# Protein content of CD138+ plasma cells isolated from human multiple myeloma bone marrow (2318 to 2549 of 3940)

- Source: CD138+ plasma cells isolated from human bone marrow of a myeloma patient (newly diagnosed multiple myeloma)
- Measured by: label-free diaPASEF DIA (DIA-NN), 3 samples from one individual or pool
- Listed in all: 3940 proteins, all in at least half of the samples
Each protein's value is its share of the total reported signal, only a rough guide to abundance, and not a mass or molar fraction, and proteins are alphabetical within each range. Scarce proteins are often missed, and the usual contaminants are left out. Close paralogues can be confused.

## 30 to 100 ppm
- ACAD8, Isobutyryl-CoA dehydrogenase, mitochondrial [Q9UKU7]
- ACAP2, Arf-GAP with coiled-coil, ANK repeat and PH domain-containing protein 2 [Q15057]
- ACSL3, Fatty acid CoA ligase Acsl3 [O95573]
- ADA2, Adenosine deaminase 2 [Q9NZK5]
- AK6, Adenylate kinase isoenzyme 6 [Q9Y3D8]
- ALG13, UDP-N-acetylglucosamine transferase subunit ALG13 [Q9NP73]
- AMPD2, AMP deaminase 2 [Q01433]
- ANAPC7, Anaphase-promoting complex subunit 7 [Q9UJX3]
- AP3M1, AP-3 complex subunit mu-1 [Q9Y2T2]
- APOO, MICOS complex subunit MIC26 [Q9BUR5]
- ARHGAP25, Rho GTPase-activating protein 25 [P42331]
- ARHGEF1, Rho guanine nucleotide exchange factor 1 [Q92888]
- ARHGEF7, Rho guanine nucleotide exchange factor 7 [Q14155]
- ARMC6, Armadillo repeat-containing protein 6 [Q6NXE6]
- ARPC5, Actin-related protein 2/3 complex subunit 5 [O15511]
- ASL, Argininosuccinate lyase [P04424]
- ASPH, Aspartyl/asparaginyl beta-hydroxylase [Q12797]
- ATG3, Ubiquitin-like-conjugating enzyme ATG3 [Q9NT62]
- ATP1B1, Sodium/potassium-transporting ATPase subunit beta-1 [P05026]
- ATP2B1, Plasma membrane calcium-transporting ATPase 1 [P20020]
- ATP6V1D, V-type proton ATPase subunit D [Q9Y5K8]
- BDH1, D-beta-hydroxybutyrate dehydrogenase, mitochondrial [Q02338]
- BTAF1, TATA-binding protein-associated factor 172 [O14981]
- C11orf68, UPF0696 protein C11orf68 [Q9H3H3]
- CAMK1D, Calcium/calmodulin-dependent protein kinase type 1D [Q8IU85]
- CARM1, Histone-arginine methyltransferase CARM1 [Q86X55]
- CASP7, Caspase-7 [P55210]
- CBX5, Chromobox protein homolog 5 [P45973]
- CD2AP, CD2-associated protein [Q9Y5K6]
- CD44, CD44 antigen [P16070]
- CDK11A, Cyclin-dependent kinase 11A [Q9UQ88]
- CDKN1B, Cyclin-dependent kinase inhibitor 1B [P46527]
- CDKN2AIP, CDKN2A-interacting protein [Q9NXV6]
- CHORDC1, Cysteine and histidine-rich domain-containing protein 1 [Q9UHD1]
- CLPX, ATP-dependent clpX-like chaperone, mitochondrial [O76031]
- CLYBL, Citramalyl-CoA lyase, mitochondrial [Q8N0X4]
- CMC1, COX assembly mitochondrial protein homolog [Q7Z7K0]
- CNPY4, Protein canopy homolog 4 [Q8N129]
- CPPED1, Serine/threonine-protein phosphatase CPPED1 [Q9BRF8]
- CPSF3, Cleavage and polyadenylation specificity factor subunit 3 [Q9UKF6]
- CSTF1, Cleavage stimulation factor subunit 1 [Q05048]
- CTBS, Di-N-acetylchitobiase [Q01459]
- CUL2, Cullin-2 [Q13617]
- CUL4A, Cullin-4A [Q13619]
- CUTC, Copper homeostasis protein cutC homolog [Q9NTM9]
- CYB5B, Cytochrome b5 type B [O43169]
- DDX19B, ATP-dependent RNA helicase DDX19B [Q9UMR2]
- DHRS1, Dehydrogenase/reductase SDR family member 1 [Q96LJ7]
- DHRS4, Dehydrogenase/reductase SDR family member 4 [Q9BTZ2]
- DHRS7B, Dehydrogenase/reductase SDR family member 7B [Q6IAN0]
- DHX29, ATP-dependent RNA helicase DHX29 [Q7Z478]
- DIAPH1, Protein diaphanous homolog 1 [O60610]
- DNAJC7, DnaJ homolog subfamily C member 7 [Q99615]
- DPP9, Dipeptidyl peptidase 9 [Q86TI2]
- EARS2, Nondiscriminating glutamyl-tRNA synthetase EARS2, mitochondrial [Q5JPH6]
- ECHDC1, Ethylmalonyl-CoA decarboxylase [Q9NTX5]
- ECSIT, Evolutionarily conserved signaling intermediate in Toll pathway, mitochondrial [Q9BQ95]
- EIF1AD, Probable RNA-binding protein EIF1AD [Q8N9N8]
- EMC1, ER membrane protein complex subunit 1 [Q8N766]
- ENSA, Alpha-endosulfine [O43768]
- ERAP2, Endoplasmic reticulum aminopeptidase 2 [Q6P179]
- ERBIN, Erbin [Q96RT1]
- FAM174A, Membrane protein FAM174A [Q8TBP5]
- FAM91A1, Protein FAM91A1 [Q658Y4]
- FN3K, Fructosamine-3-kinase [Q9H479]
- FTSJ3, pre-rRNA 2'-O-ribose RNA methyltransferase FTSJ3 [Q8IY81]
- FUT8, Alpha-(1,6)-fucosyltransferase [Q9BYC5]
- GALM, Galactose mutarotase [Q96C23]
- GATAD2B, Transcriptional repressor p66-beta [Q8WXI9]
- GCC2, GRIP and coiled-coil domain-containing protein 2 [Q8IWJ2]
- GNG5, Guanine nucleotide-binding protein G(I)/G(S)/G(O) subunit gamma-5 [P63218]
- GNL3L, Guanine nucleotide-binding protein-like 3-like protein [Q9NVN8]
- GNS, N-acetylglucosamine-6-sulfatase [P15586]
- GRK6, G protein-coupled receptor kinase 6 [P43250]
- GSDMD, Gasdermin-D [P57764]
- GSTT1, Glutathione S-transferase theta-1 [P30711]
- GTF2B, Transcription initiation factor IIB [Q00403]
- GTF2F1, General transcription factor IIF subunit 1 [P35269]
- GYS1, Glycogen [starch] synthase, muscle [P13807]
- HBG2, Hemoglobin subunit gamma-2 [P69892]
- HDAC1, Histone deacetylase 1 [Q13547]
- HDAC2, Histone deacetylase 2 [Q92769]
- HDHD2, Haloacid dehalogenase-like hydrolase domain-containing protein 2 [Q9H0R4]
- HEATR3, HEAT repeat-containing protein 3 [Q7Z4Q2]
- HINT3, Adenosine 5'-monophosphoramidase HINT3 [Q9NQE9]
- HLA-F, HLA class I histocompatibility antigen, alpha chain F [P30511]
- HLTF, Helicase-like transcription factor [Q14527]
- HMCES, Abasic site processing protein HMCES [Q96FZ2]
- HSP90AA4P, Putative heat shock protein HSP 90-alpha A4 [Q58FG1]
- HSPH1, Heat shock protein 105 kDa [Q92598]
- IBA57, Iron-sulfur cluster assembly factor IBA57, mitochondrial [Q5T440]
- IGBP1, Immunoglobulin-binding protein 1 [P78318]
- IK, Protein Red [Q13123]
- ILK, Scaffold protein ILK [Q13418]
- IMP3, U3 small nucleolar ribonucleoprotein protein IMP3 [Q9NV31]
- IRAG2, Inositol 1,4,5-triphosphate receptor associated 2 [Q12912]
- ISCA1, Iron-sulfur cluster assembly 1 homolog, mitochondrial [Q9BUE6]
- ISCA2, Iron-sulfur cluster assembly 2 homolog, mitochondrial [Q86U28]
- ITPR3, Inositol 1,4,5-trisphosphate-gated calcium channel ITPR3 [Q14573]
- KIAA2013, Uncharacterized protein KIAA2013 [Q8IYS2]
- KLC1, Kinesin light chain 1 [Q07866]
- LACTB, Serine beta-lactamase-like protein LACTB, mitochondrial [P83111]
- LEMD2, LEM domain-containing protein 2 [Q8NC56]
- MACF1, Microtubule-actin cross-linking factor 1, isoforms 1/2/3/4/5 [Q9UPN3]
- MACO1, Macoilin [Q8N5G2]
- MAN1B1, Endoplasmic reticulum mannosyl-oligosaccharide 1,2-alpha-mannosidase [Q9UKM7]
- MARCHF5, E3 ubiquitin-protein ligase MARCHF5 [Q9NX47]
- MBLAC2, Acyl-coenzyme A thioesterase MBLAC2 [Q68D91]
- ME1, NADP-dependent malic enzyme [P48163]
- MGME1, Mitochondrial genome maintenance exonuclease 1 [Q9BQP7]
- MGMT, Methylated-DNA--protein-cysteine methyltransferase [P16455]
- MINPP1, Multiple inositol polyphosphate phosphatase 1 [Q9UNW1]
- MKRN2, E3 ubiquitin-protein ligase makorin-2 [Q9H000]
- MPG, DNA-3-methyladenine glycosylase [P29372]
- MRPL13, Large ribosomal subunit protein uL13m [Q9BYD1]
- MRPL2, Large ribosomal subunit protein uL2m [Q5T653]
- MRPL28, Large ribosomal subunit protein bL28m [Q13084]
- MRPL35, Large ribosomal subunit protein bL35m [Q9NZE8]
- MRPL57, Large ribosomal subunit protein mL63 [Q9BQC6]
- MTHFD1L, Monofunctional C1-tetrahydrofolate synthase, mitochondrial [Q6UB35]
- MYO18A, Unconventional myosin-XVIIIa [Q92614]
- NAA25, N-alpha-acetyltransferase 25, NatB auxiliary subunit [Q14CX7]
- NAPRT, Nicotinate phosphoribosyltransferase [Q6XQN6]
- NCSTN, Nicastrin [Q92542]
- NDUFB1, NADH dehydrogenase [ubiquinone] 1 beta subcomplex subunit 1 [O75438]
- NFKB1, Nuclear factor NF-kappa-B p105 subunit [P19838]
- NFU1, NFU1 iron-sulfur cluster scaffold homolog, mitochondrial [Q9UMS0]
- NGLY1, Peptide-N(4)-(N-acetyl-beta-glucosaminyl)asparagine amidase [Q96IV0]
- NIPSNAP3A, Protein NipSnap homolog 3A [Q9UFN0]
- NMRK1, Nicotinamide riboside kinase 1 [Q9NWW6]
- NOL10, Nucleolar protein 10 [Q9BSC4]
- NR2C2AP, Nuclear receptor 2C2-associated protein [Q86WQ0]
- NUDCD3, NudC domain-containing protein 3 [Q8IVD9]
- NUP155, Nuclear pore complex protein Nup155 [O75694]
- OAT, Ornithine aminotransferase, mitochondrial [P04181]
- ODF2, Outer dense fiber protein 2 [Q5BJF6]
- OGT, UDP-N-acetylglucosamine--peptide N-acetylglucosaminyltransferase 110 kDa subunit [O15294]
- OTUD6B, Deubiquitinase OTUD6B [Q8N6M0]
- OXSR1, Serine/threonine-protein kinase OSR1 [O95747]
- PALS2, Protein PALS2 [Q9NZW5]
- PARL, Presenilin-associated rhomboid-like protein, mitochondrial [Q9H300]
- PCCB, Propionyl-CoA carboxylase beta chain, mitochondrial [P05166]
- PDE4DIP, Myomegalin [Q5VU43]
- PDLIM1, PDZ and LIM domain protein 1 [O00151]
- PEA15, Astrocytic phosphoprotein PEA-15 [Q15121]
- PEX19, Peroxisomal biogenesis factor 19 [P40855]
- PITHD1, PITH domain-containing protein 1 [Q9GZP4]
- PKN1, Serine/threonine-protein kinase N1 [Q16512]
- POP1, Ribonucleases P/MRP protein subunit POP1 [Q99575]
- PPBP, Platelet basic protein [P02775]
- PPIP5K2, Inositol hexakisphosphate and diphosphoinositol-pentakisphosphate kinase 2 [O43314]
- PPM1B, Protein phosphatase 1B [O75688]
- PPP1R11, E3 ubiquitin-protein ligase PPP1R11 [O60927]
- PPP2R5C, Serine/threonine-protein phosphatase 2A 56 kDa regulatory subunit gamma isoform [Q13362]
- PRKAA1, 5'-AMP-activated protein kinase catalytic subunit alpha-1 [Q13131]
- PRPF38A, Pre-mRNA-splicing factor 38A [Q8NAV1]
- PRXL2A, Peroxiredoxin-like 2A [Q9BRX8]
- PSMF1, Proteasome inhibitor PI31 subunit [Q92530]
- PTPN11, Tyrosine-protein phosphatase non-receptor type 11 [Q06124]
- PWP1, Periodic tryptophan protein 1 homolog [Q13610]
- PYCR3, Pyrroline-5-carboxylate reductase 3 [Q53H96]
- QRICH1, Transcriptional regulator QRICH1 [Q2TAL8]
- RAB35, Ras-related protein Rab-35 [Q15286]
- RAB3GAP2, Rab3 GTPase-activating protein non-catalytic subunit [Q9H2M9]
- RABEP2, Rab GTPase-binding effector protein 2 [Q9H5N1]
- RAD21, Double-strand-break repair protein rad21 homolog [O60216]
- RALA, Ras-related protein Ral-A [P11233]
- RASA2, Ras GTPase-activating protein 2 [Q15283]
- RBX1, E3 ubiquitin-protein ligase RBX1 [P62877]
- RFC3, Replication factor C subunit 3 [P40938]
- RFC4, Replication factor C subunit 4 [P35249]
- RHBDD1, Rhomboid-related protein 4 [Q8TEB9]
- RNMT, mRNA cap guanine-N(7) methyltransferase [O43148]
- RPA1, Replication protein A 70 kDa DNA-binding subunit [P27694]
- RPRD1B, Regulation of nuclear pre-mRNA domain-containing protein 1B [Q9NQG5]
- RRP15, RRP15-like protein [Q9Y3B9]
- RUSF1, RUS family member 1 [Q96GQ5]
- S100A4, Protein S100-A4 [P26447]
- SARS2, Serine--tRNA ligase, mitochondrial [Q9NP81]
- SCLY, Selenocysteine lyase [Q96I15]
- SCPEP1, Retinoid-inducible serine carboxypeptidase [Q9HB40]
- SCYL1, N-terminal kinase-like protein [Q96KG9]
- SELENOO, Protein adenylyltransferase SelO, mitochondrial [Q9BVL4]
- SEPHS2, Selenide, water dikinase 2 [Q99611]
- SH3GLB1, Endophilin-B1 [Q9Y371]
- SHFL, Shiftless antiviral inhibitor of ribosomal frameshifting protein [Q9NUL5]
- SIN3A, Paired amphipathic helix protein Sin3a [Q96ST3]
- SKP1, S-phase kinase-associated protein 1 [P63208]
- SLC44A1, Choline transporter-like protein 1 [Q8WWI5]
- SMARCB1, SWI/SNF-related matrix-associated actin-dependent regulator of chromatin subfamily B member 1 [Q12824]
- SMCHD1, Structural maintenance of chromosomes flexible hinge domain-containing protein 1 [A6NHR9]
- SMIM20, Small integral membrane protein 20 [Q8N5G0]
- SMPDL3B, Acid sphingomyelinase-like phosphodiesterase 3b [Q92485]
- SP100, Nuclear autoantigen Sp-100 [P23497]
- SPRYD4, SPRY domain-containing protein 4 [Q8WW59]
- SPTA1, Spectrin alpha chain, erythrocytic 1 [P02549]
- STK10, Serine/threonine-protein kinase 10 [O94804]
- STRN3, Striatin-3 [Q13033]
- TARS2, Threonine--tRNA ligase, mitochondrial [Q9BW92]
- TATDN3, Deoxyribonuclease TATDN3 [Q17R31]
- TEX10, Testis-expressed protein 10 [Q9NXF1]
- THOC2, THO complex subunit 2 [Q8NI27]
- TMEM263, Transmembrane protein 263 [Q8WUH6]
- TMEM87A, Transmembrane protein 87A [Q8NBN3]
- TOLLIP, Toll-interacting protein [Q9H0E2]
- TOMM40, Mitochondrial import receptor subunit TOM40 homolog [O96008]
- TPRKB, EKC/KEOPS complex subunit TPRKB [Q9Y3C4]
- TRPT1, tRNA 2'-phosphotransferase 1 [Q86TN4]
- TTC9C, Tetratricopeptide repeat protein 9C [Q8N5M4]
- TWF1, Twinfilin-1 [Q12792]
- TXLNA, Alpha-taxilin [P40222]
- UBAP2L, Ubiquitin-associated protein 2-like [Q14157]
- UBE2V2, Ubiquitin-conjugating enzyme E2 variant 2 [Q15819]
- UPF2, Regulator of nonsense transcripts 2 [Q9HAU5]
- URI1, Unconventional prefoldin RPB5 interactor 1 [O94763]
- USP39, Ubiquitin carboxyl-terminal hydrolase 39 [Q53GS9]
- UTP15, U3 small nucleolar RNA-associated protein 15 homolog [Q8TED0]
- VAMP2, Vesicle-associated membrane protein 2 [P63027]
- VPS25, Vacuolar protein-sorting-associated protein 25 [Q9BRG1]
- VPS26A, Vacuolar protein sorting-associated protein 26A [O75436]
- VPS35, Vacuolar protein sorting-associated protein 35 [Q96QK1]
- VPS35L, VPS35 endosomal protein-sorting factor-like [Q7Z3J2]
- VPS45, Vacuolar protein sorting-associated protein 45 [Q9NRW7]
- VTA1, Vacuolar protein sorting-associated protein VTA1 homolog [Q9NP79]
- WDR37, WD repeat-containing protein 37 [Q9Y2I8]
- WDR74, WD repeat-containing protein 74 [Q6RFH5]
- YARS2, Tyrosine--tRNA ligase, mitochondrial [Q9Y2Z4]
- YY1, Transcriptional repressor protein YY1 [P25490]
- ZC3H11A, Zinc finger CCCH domain-containing protein 11A [O75152]
- ZC3H4, Zinc finger CCCH domain-containing protein 4 [Q9UPT8]
- ZNF384, Zinc finger protein 384 [Q8TF68]
- ZNRD2, Protein ZNRD2 [O60232]